# B2RDE8 cDNA, FLJ96580, highly similar to Homo sapiens hepatoma-derived growth factor (high-mobility group protein 1-like) (HDGF), mRNA, Homo sapiens

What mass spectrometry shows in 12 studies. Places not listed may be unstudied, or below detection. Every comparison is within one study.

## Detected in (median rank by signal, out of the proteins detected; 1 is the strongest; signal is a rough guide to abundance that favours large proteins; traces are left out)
GAMG cells: rank 530 of 7400 (1 study)
coronary artery smooth muscle cells: rank 610 of 3800 (1 study)
hTERT-BJ-5ta fibroblasts: rank 490 of 2300 (1 study)
craniopharyngioma: rank 850 of 5300 (1 study)
breast: rank 1000 of 7300 (1 study)
H9 embryonic stem cells: rank 870 of 4600 (1 study)
liver microtissues: rank 480 of 1300 (1 study)
mitral valve: rank 440 of 780 (1 study)
neutrophils: rank 1600 of 2500 (1 study)

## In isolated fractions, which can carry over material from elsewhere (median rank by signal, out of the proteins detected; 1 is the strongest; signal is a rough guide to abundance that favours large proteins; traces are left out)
neuroblastoma tumoroids, culture medium: rank 92 of 1200 (1 study)
induced pluripotent stem cells, culture medium: rank 350 of 1600 (1 study)

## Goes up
surgically resected breast tissue from patients with triple-negative breast cancer | triple-negative breast tumor vs matched adjacent non-tumor tissue | 1.6× (n=9)

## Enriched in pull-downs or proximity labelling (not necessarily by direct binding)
streptavidin pull-downs of cell-surface proximity-labelled human MEL562 melanoma cells | TLR7 probe vs IgG control | 6.3× (n=3)